Title: Gallus gallus NOC4L – Nucleolar complex protein 4 homolog

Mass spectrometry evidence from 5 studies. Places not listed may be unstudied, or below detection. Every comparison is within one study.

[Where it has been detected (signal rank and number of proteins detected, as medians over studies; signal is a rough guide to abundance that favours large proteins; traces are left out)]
- DT40 cells; #1300 of 5100 (2 studies, 810 to 1700)
- chondrogenic micromass culture; #1800 of 5900 (1 study)
- midbrain; #2000 of 5800 (1 study)
- liver; #3500 of 5300 (1 study)

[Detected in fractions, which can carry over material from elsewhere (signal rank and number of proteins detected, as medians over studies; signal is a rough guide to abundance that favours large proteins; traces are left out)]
- DT40 cells, chromatin; #580 of 4200 (1 study)

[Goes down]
- day 15 vs day 1 of chondrogenic culture — chondrogenic micromass cultures from chicken embryonic limb bud chondroprogenitor cells — 3.4-fold (n=3)
- day 6 vs day 1 of chondrogenic culture — chondrogenic micromass cultures from chicken embryonic limb bud chondroprogenitor cells — 2.7-fold (n=3)